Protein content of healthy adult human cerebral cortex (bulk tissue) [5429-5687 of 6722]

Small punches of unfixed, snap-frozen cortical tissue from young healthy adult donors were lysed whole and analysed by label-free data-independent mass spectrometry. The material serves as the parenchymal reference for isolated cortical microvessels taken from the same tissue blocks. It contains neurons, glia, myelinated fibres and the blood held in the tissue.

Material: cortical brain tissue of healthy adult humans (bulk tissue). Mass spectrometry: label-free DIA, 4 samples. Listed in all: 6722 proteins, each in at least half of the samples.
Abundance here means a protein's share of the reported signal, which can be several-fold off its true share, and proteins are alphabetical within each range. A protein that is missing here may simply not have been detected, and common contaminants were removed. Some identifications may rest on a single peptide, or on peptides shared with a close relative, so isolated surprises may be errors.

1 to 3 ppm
Gene	Protein name
ABHD4	(Lyso)-N-acylphosphatidylethanolamine lipase
ABHD5	1-acylglycerol-3-phosphate O-acyltransferase ABHD5
ACSL5	Long-chain-fatty-acid--CoA ligase 5
ACTB	Actin, cytoplasmic 1
ADAM17	Disintegrin and metalloproteinase domain-containing protein 17
AFTPH	Aftiphilin
AHCTF1	Protein ELYS
AMN1	Protein AMN1 homolog
APBB1IP	Amyloid beta A4 precursor protein-binding family B member 1-interacting protein
ARG2	Arginase-2, mitochondrial
ARHGEF17	Rho guanine nucleotide exchange factor 17
ARK2N	Protein ARK2N
ARL5A	ADP-ribosylation factor-like protein 5A
ARMC8	Armadillo repeat-containing protein 8
ASIC2	Acid-sensing ion channel 2
ATF2	Cyclic AMP-dependent transcription factor ATF-2
ATG14	Beclin 1-associated autophagy-related key regulator
BAG3	BAG family molecular chaperone regulator 3
BCAS2	Pre-mRNA-splicing factor SPF27
BCL2L2	Bcl-2-like protein 2
BNIP2	BCL2/adenovirus E1B 19 kDa protein-interacting protein 2
BRAP	BRCA1-associated protein
BRD4	Bromodomain-containing protein 4
BRIX1	Ribosome biogenesis protein BRX1 homolog
BUD31	Protein BUD31 homolog
C5	Complement C5
CA3	Carbonic anhydrase 3
CALCOCO2	Calcium-binding and coiled-coil domain-containing protein 2
CASP3	Caspase-3
CBLN4	Cerebellin-4
CCN2	CCN family member 2
CDH5	Cadherin-5
CETN2	Centrin-2
CGGBP1	CGG triplet repeat-binding protein 1
CHIC1	Cysteine-rich hydrophobic domain-containing protein 1
CLIP3	CAP-Gly domain-containing linker protein 3
CMIP	C-Maf-inducing protein
CNN1	Calponin-1
CNOT7	CCR4-NOT transcription complex subunit 7
CNR1	Cannabinoid receptor 1
COLGALT2	Procollagen galactosyltransferase 2
COQ8A	Atypical kinase COQ8A, mitochondrial
CPS1	Carbamoyl-phosphate synthase [ammonia], mitochondrial
CRABP1	Cellular retinoic acid-binding protein 1
CSNK1G2	Casein kinase I isoform gamma-2
CUEDC2	CUE domain-containing protein 2
CX3CL1	Fractalkine
DCAF1	DDB1- and CUL4-associated factor 1
DCAF11	DDB1- and CUL4-associated factor 11
DIMT1	Dimethyladenosine transferase
DOP1B	Protein DOP1B
DPH1	2-(3-amino-3-carboxypropyl)histidine synthase subunit 1
DSC2	Desmocollin-2
EEPD1	Endonuclease/exonuclease/phosphatase family domain-containing protein 1
EFNA1	Ephrin-A1
EHBP1L1	EH domain-binding protein 1-like protein 1
EIF4E2	Eukaryotic translation initiation factor 4E type 2
ELAC2	Zinc phosphodiesterase ELAC protein 2
ELOF1	Transcription elongation factor 1 homolog
EMC4	ER membrane protein complex subunit 4
EMG1	Ribosomal RNA small subunit methyltransferase NEP1
EOGT	EGF domain-specific O-linked N-acetylglucosamine transferase
EPPK1	Epiplakin
EXD2	Exonuclease 3'-5' domain-containing protein 2
EXOSC1	Exosome complex component CSL4
FAM20B	Glycosaminoglycan xylosylkinase
FAM98C	Protein FAM98C
FBLN2	Fibulin-2
FBXO45	F-box/SPRY domain-containing protein 1
FLRT3	Leucine-rich repeat transmembrane protein FLRT3
FUT11	GDP-fucose protein O-fucosyltransferase 4
GABRA3	Gamma-aminobutyric acid receptor subunit alpha-3
GABRA5	Gamma-aminobutyric acid receptor subunit alpha-5
GADD45GIP1	Large ribosomal subunit protein mL64
GID4	Glucose-induced degradation protein 4 homolog
GLE1	mRNA export factor GLE1
GOSR2	Golgi SNAP receptor complex member 2
GPALPP1	GPALPP motifs-containing protein 1
GPAT4	Glycerol-3-phosphate acyltransferase 4
GPLD1	Phosphatidylinositol-glycan-specific phospholipase D
GPRIN3	G protein-regulated inducer of neurite outgrowth 3
GRN	Progranulin
H2AC21	Histone H2A type 2-B
HACL1	2-hydroxyacyl-CoA lyase 1
HAL	Histidine ammonia-lyase
HEXIM1	Protein HEXIM1
HSD17B7	3-keto-steroid reductase/17-beta-hydroxysteroid dehydrogenase 7
IFT27	Intraflagellar transport protein 27 homolog
IGSF3	Immunoglobulin superfamily member 3
INPP5F	Phosphatidylinositide phosphatase SAC2
INTS1	Integrator complex subunit 1
IPO13	Importin-13
JAKMIP3	Janus kinase and microtubule-interacting protein 3
JCAD	Junctional cadherin 5-associated protein
KANK2	KN motif and ankyrin repeat domain-containing protein 2
KCNJ6	G protein-activated inward rectifier potassium channel 2
KCNK1	Potassium channel subfamily K member 1
KDM3B	Lysine-specific demethylase 3B
KIF1B	Kinesin-like protein KIF1B
KIRREL3	Kin of IRRE-like protein 3
KLHL42	Kelch-like protein 42
KLHL9	Kelch-like protein 9
LAMTOR2	Ragulator complex protein LAMTOR2
LETMD1	LETM1 domain-containing protein 1
LIG3	DNA ligase 3
LRP8	Low-density lipoprotein receptor-related protein 8
LUC7L	Putative RNA-binding protein Luc7-like 1
LYRM7	Complex III assembly factor LYRM7
LYVE1	Lymphatic vessel endothelial hyaluronic acid receptor 1
MAP3K10	Mitogen-activated protein kinase kinase kinase 10
MCMBP	Mini-chromosome maintenance complex-binding protein
MEF2D	Myocyte-specific enhancer factor 2D
MEN1	Menin
MGMT	Methylated-DNA--protein-cysteine methyltransferase
MIA2	Melanoma inhibitory activity protein 2
MIX23	Protein MIX23
MMACHC	Cyanocobalamin reductase / alkylcobalamin dealkylase
MMRN2	Multimerin-2
MORN4	MORN repeat-containing protein 4
MRPL10	Large ribosomal subunit protein uL10m
MRPL55	Large ribosomal subunit protein mL55
MRPS12	Small ribosomal subunit protein uS12m
MRPS24	Small ribosomal subunit protein uS3m
MRPS30	Large ribosomal subunit protein mL65
MRS2	Magnesium transporter MRS2 homolog, mitochondrial
MSH6	DNA mismatch repair protein Msh6
MSTO1	Protein misato homolog 1
MT-ND2	NADH-ubiquinone oxidoreductase chain 2
MTHFR	Methylenetetrahydrofolate reductase (NADPH)
MTRF1L	Peptide chain release factor 1-like, mitochondrial
MVK	Mevalonate kinase
MYL1	Myosin light chain 1/3, skeletal muscle isoform
MYL3	Myosin light chain 3
NDUFAF6	NADH dehydrogenase (ubiquinone) complex I, assembly factor 6
NEU1	Sialidase-1
NF2	Merlin
NFIB	Nuclear factor 1 B-type
NFKBIB	NF-kappa-B inhibitor beta
NIFK	MKI67 FHA domain-interacting nucleolar phosphoprotein
NLE1	Notchless protein homolog 1
NMD3	60S ribosomal export protein NMD3
NT5C1A	Cytosolic 5'-nucleotidase 1A
NUB1	NEDD8 ultimate buster 1
NUDT1	Oxidized purine nucleoside triphosphate hydrolase
NUDT16	U8 snoRNA-decapping enzyme
NUFIP2	FMR1-interacting protein NUFIP2
NXPH3	Neurexophilin-3
NXT2/NXT1	NTF2-related export protein 2
OGFOD3	2-oxoglutarate and iron-dependent oxygenase domain-containing protein 3
OLIG2/OLIG3/OLIG1	Oligodendrocyte transcription factor 2
ORMDL2/ORMDL3/ORMDL1	ORM1-like protein 2
OTUD7A	OTU domain-containing protein 7A
OXNAD1	Oxidoreductase NAD-binding domain-containing protein 1
PAPOLA	Poly(A) polymerase alpha
PAPSS2	Bifunctional 3'-phosphoadenosine 5'-phosphosulfate synthase 2
PARD6G	Partitioning defective 6 homolog gamma
PARL	Presenilin-associated rhomboid-like protein, mitochondrial
PES1	Pescadillo homolog
PHF14	PHD finger protein 14
PIKFYVE	1-phosphatidylinositol 3-phosphate 5-kinase
PLAUR	Urokinase plasminogen activator surface receptor
PLBD1	Phospholipase B-like 1
PLCG2	1-phosphatidylinositol 4,5-bisphosphate phosphodiesterase gamma-2
PLD4	5'-3' exonuclease PLD4
PLEKHA7	Pleckstrin homology domain-containing family A member 7
PLEKHB2	Pleckstrin homology domain-containing family B member 2
PLPP2	Phospholipid phosphatase 2
PNMA6F	Paraneoplastic antigen Ma6F
POLR2I	DNA-directed RNA polymerase II subunit RPB9
POMGNT1	Protein O-linked-mannose beta-1,2-N-acetylglucosaminyltransferase 1
POU3F1	POU domain, class 3, transcription factor 1
PREX2	Phosphatidylinositol 3,4,5-trisphosphate-dependent Rac exchanger 2 protein
PSMG2	Proteasome assembly chaperone 2
PTAR1	Protein prenyltransferase alpha subunit repeat-containing protein 1
PTPN9	Tyrosine-protein phosphatase non-receptor type 9
PTS	6-pyruvoyl tetrahydrobiopterin synthase
RAB34	Ras-related protein Rab-34
RAB9B	Ras-related protein Rab-9B
RAC2	Ras-related C3 botulinum toxin substrate 2
RAD50	DNA repair protein RAD50
RARS2	Probable arginine--tRNA ligase, mitochondrial
RBM12B	RNA-binding protein 12B
RFK	Riboflavin kinase
RHAG	Ammonium transporter Rh type A
RNF157	E3 ubiquitin ligase RNF157
RRM1	Ribonucleoside-diphosphate reductase large subunit
RTN2	Reticulon-2
SAP30BP	SAP30-binding protein
SCGB1D2	Secretoglobin family 1D member 2
SEC61A2	Protein transport protein Sec61 subunit alpha isoform 2
SERPINB8	Serpin B8
SGK2	Serine/threonine-protein kinase Sgk2
SIDT1	SID1 transmembrane family member 1
SIL1	Nucleotide exchange factor SIL1
SIN3A	Paired amphipathic helix protein Sin3a
SLC25A44	Solute carrier family 25 member 44
SLC35B2	Adenosine 3'-phospho 5'-phosphosulfate transporter 1
SLC6A8	Sodium- and chloride-dependent creatine transporter 1
SMARCA1	SWI/SNF-related matrix-associated actin-dependent regulator of chromatin subfamily A member 1
SMARCD3	SWI/SNF-related matrix-associated actin-dependent regulator of chromatin subfamily D member 3
SNX16	Sorting nexin-16
SNX8	Sorting nexin-8
SOX10	Transcription factor SOX-10
SPIRE1	Protein spire homolog 1
SRGAP1	SLIT-ROBO Rho GTPase-activating protein 1
SSBP3	Single-stranded DNA-binding protein 3
STK10	Serine/threonine-protein kinase 10
STX16	Syntaxin-16
SUGP2	SURP and G-patch domain-containing protein 2
SULT1A1	Sulfotransferase 1A1
SUN1	SUN domain-containing protein 1
SUPT4H1	Transcription elongation factor SPT4
TAFA2	Chemokine-like protein TAFA-2
TBC1D12	TBC1 domain family member 12
TBC1D19	TBC1 domain family member 19
TBCEL	Tubulin-specific chaperone cofactor E-like protein
TBXAS1	Thromboxane-A synthase
TCEAL2	Transcription elongation factor A protein-like 2
THOC1	THO complex subunit 1
TIMMDC1	Complex I assembly factor TIMMDC1, mitochondrial
TM9SF1	Transmembrane 9 superfamily member 1
TMCC1	Transmembrane and coiled-coil domains protein 1
TMCC2	Transmembrane and coiled-coil domains protein 2
TMEM132E	Transmembrane protein 132E
TMEM145	Transmembrane protein 145
TMEM169	Transmembrane protein 169
TMEM201	Transmembrane protein 201
TMEM209	Transmembrane protein 209
TMEM223	Transmembrane protein 223
TMEM235	Transmembrane protein 235
TMEM259	Membralin
TMEM63C	Osmosensitive cation channel TMEM63C
TMEM9	Proton-transporting V-type ATPase complex assembly regulator TMEM9
TPRN	Taperin
TRIM56	E3 ubiquitin-protein ligase TRIM56
TSC1	Hamartin
TSPAN4	Tetraspanin-4
TUBGCP3	Gamma-tubulin complex component 3
TYW5	tRNA wybutosine-synthesizing protein 5
UBAC1	Ubiquitin-associated domain-containing protein 1
UBASH3B	Ubiquitin-associated and SH3 domain-containing protein B
UBB/UBC	Polyubiquitin-B
UBE2L6	Ubiquitin/ISG15-conjugating enzyme E2 L6
UCK1	Uridine-cytidine kinase 1
UNC45A	Protein unc-45 homolog A
USE1	Vesicle transport protein USE1
USP30	Ubiquitin carboxyl-terminal hydrolase 30
USP6NL	USP6 N-terminal-like protein
UTP18	U3 small nucleolar RNA-associated protein 18 homolog
VMP1	Vacuole membrane protein 1
WBP1L	WW domain binding protein 1-like
WBP4	WW domain-binding protein 4
WDR6	tRNA (34-2'-O)-methyltransferase regulator WDR6
YIF1A	Protein YIF1A
YIPF3	Protein YIPF3
ZBTB7A	Zinc finger and BTB domain-containing protein 7A
ZC3HC1	Zinc finger C3HC-type protein 1
ZFYVE1	Zinc finger FYVE domain-containing protein 1
ZNF638	Zinc finger protein 638